## Mus musculus Zfp646 (Zinc finger protein 646)

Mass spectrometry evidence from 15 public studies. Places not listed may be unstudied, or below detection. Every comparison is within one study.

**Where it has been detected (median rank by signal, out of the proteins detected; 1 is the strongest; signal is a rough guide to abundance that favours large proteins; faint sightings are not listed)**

B cells: no. 4100 of 7500 (1 study)
retina: no. 4200 of 7300 (1 study)
round spermatids: no. 3600 of 5200 (1 study)
Th2 cells: no. 4500 of 7200 (1 study)
blood progenitor cells: no. 5000 of 8300 (1 study)
pluripotent stem cells: no. 4700 of 7000 (1 study)

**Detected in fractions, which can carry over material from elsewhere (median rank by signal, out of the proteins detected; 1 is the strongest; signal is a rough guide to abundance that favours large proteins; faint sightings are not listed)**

embryonic stem cells, nucleus: no. 760 of 3100 (1 study)
pluripotent stem cells, chromatin: no. 1400 of 5600 (1 study)

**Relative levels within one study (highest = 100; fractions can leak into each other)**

fractions of neural stem cells: nucleus 100, whole 23, cytosol 13

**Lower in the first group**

primary CD4+ T cells from mice transduced with an empty vector; CD3/CD28 activation for 48 h vs non-stimulated, empty vector: 1.5-fold (n=4)
cultured primary mouse mast cells; IgE, IL-4 and IL-33 vs untreated: 1.7-fold (n=4)
primary hepatocytes isolated from liver of adult male C57BL/6NTac mice and 2D-cultured vs liver of adult male C57BL/6NTac mice; 24 h 2D culture of primary hepatocytes vs whole liver: quantified only in Liver (n=8)

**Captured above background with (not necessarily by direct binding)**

anti-HA pull-downs from mouse B3 pre-B cells; HA-IKZF1 wild-type pull-down vs control cells pull-down: 25-fold (n=3)
anti-GFP pull-downs from nuclear extracts of mouse E14 embryonic stem cells; Mta2-GFP pull-down vs untagged control pull-down, both after Mbd3 deletion: quantified only in Mta2 bait Mbd3 deleted (n=3, technical repeats)

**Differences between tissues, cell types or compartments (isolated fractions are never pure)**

mouse neural stem cells; nucleus vs whole cell input: 4.3-fold higher (n=4)
mouse neural stem cells; nucleus vs cytosol: 7.6-fold higher (n=4)

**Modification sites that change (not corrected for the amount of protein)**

S1409 phosphorylation (Q6NV66): mouse Ba/F3 pro-B cells expressing JAK2; ruxolitinib and EPO vs EPO alone, wild-type JAK2: quantified only in WT RUX+EPO (n=4)
S521 phosphorylation (Q6NV66): mouse Ba/F3 pro-B cells expressing JAK2; JAK2 V617F vs wild-type JAK2, both untreated: quantified only in WT untreated (n=4)
S521 phosphorylation (Q6NV66): mouse Ba/F3 pro-B cells expressing JAK2; EPO vs untreated, wild-type JAK2: 2.3-fold lower (n=4)
S521 phosphorylation (Q6NV66): mouse Ba/F3 pro-B cells expressing JAK2 V617F; Ybx1 shRNA knockdown vs non-targeting shRNA: quantified only in shNT control (n=4)
S523 phosphorylation (Q6NV66): mouse Ba/F3 pro-B cells expressing JAK2; JAK2 V617F vs wild-type JAK2, both untreated: 4.1-fold lower (n=4)
S523 phosphorylation (Q6NV66): mouse Ba/F3 pro-B cells expressing JAK2; EPO vs untreated, wild-type JAK2: 2.2-fold lower (n=4)
S523 phosphorylation (Q6NV66): mouse Ba/F3 pro-B cells expressing JAK2; ruxolitinib and EPO vs EPO alone, wild-type JAK2: 2.5-fold lower (n=4)
T603 phosphorylation (Q6NV66): mouse 3T3-L1 adipocytes differentiated in culture; chronic insulin vs untreated, both insulin-stimulated: 2.7-fold higher (n=4)